XP_421423.2 – dehydrogenase/reductase SDR family member 7 in Gallus gallus

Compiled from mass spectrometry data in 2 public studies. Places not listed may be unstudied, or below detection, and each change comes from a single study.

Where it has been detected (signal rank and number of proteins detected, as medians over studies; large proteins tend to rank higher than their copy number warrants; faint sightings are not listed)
- DF-1 cells (Gallus gallus with Infectious bursal disease virus) [no. 350 of 2900 (1 study)]
- DF-1 cells [no. 350 of 2800 (1 study)]
- egg tooth [no. 590 of 1400 (1 study)]
- upper beak epithelium [no. 640 of 1500 (1 study)]